== TGGT1_239820 (D-3-phosphoglycerate dehydrogenase) in Toxoplasma gondii [A0A125YMY8] ==

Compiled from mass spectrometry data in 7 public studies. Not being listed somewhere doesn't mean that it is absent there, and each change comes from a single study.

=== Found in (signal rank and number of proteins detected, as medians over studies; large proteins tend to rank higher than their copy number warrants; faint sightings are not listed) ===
- tachyzoites [rank 200 of 4400 (3 studies, 140 to 240)]
- cultured cells [rank 280 of 2600 (1 study)]

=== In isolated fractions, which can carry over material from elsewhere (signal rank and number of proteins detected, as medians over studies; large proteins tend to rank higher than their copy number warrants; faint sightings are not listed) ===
- tachyzoites, secreted proteins [rank 150 of 610 (1 study)]

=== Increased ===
- Toxoplasma gondii infection vs uninfected [cultured human cells]: quantified only in infected (n=6)

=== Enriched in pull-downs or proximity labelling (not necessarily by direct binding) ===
- SDHB-HA pull-down vs QCR2-HA pull-down [anti-HA immunoprecipitations from Toxoplasma gondii tachyzoites]: 3.5x (n=4)